**ABCB7 – ATP binding cassette subfamily B member 7, isoform A in Drosophila melanogaster [Q7KVB1]**

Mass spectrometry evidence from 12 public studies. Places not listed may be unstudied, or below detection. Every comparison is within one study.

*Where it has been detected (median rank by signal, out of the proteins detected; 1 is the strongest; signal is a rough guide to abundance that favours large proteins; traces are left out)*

flight muscle: #970 of 2200 (1 study)
whole body: #1400 of 4300 (2 studies, 1100 to 1700)
head: #1700 of 5100 (2 studies, 1600 to 1700)
midgut: #890 of 1400 (3 studies, 650 to 1600)
prepupa: #2400 of 6900 (1 study)
larva: #2500 of 5100 (2 studies, 1400 to 3600)
testis: #2800 of 5700 (1 study)
S2R+ cells: #2900 of 4200 (1 study)

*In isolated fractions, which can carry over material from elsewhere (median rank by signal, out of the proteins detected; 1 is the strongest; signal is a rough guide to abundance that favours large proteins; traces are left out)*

Kc167 cells, nucleus: #240 of 3600 (1 study)

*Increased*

POLγ exonuclease-deficient mtDNA mutator vs tamas wild-type control [fat body of third instar Drosophila melanogaster larvae]: 1.9x (n=4)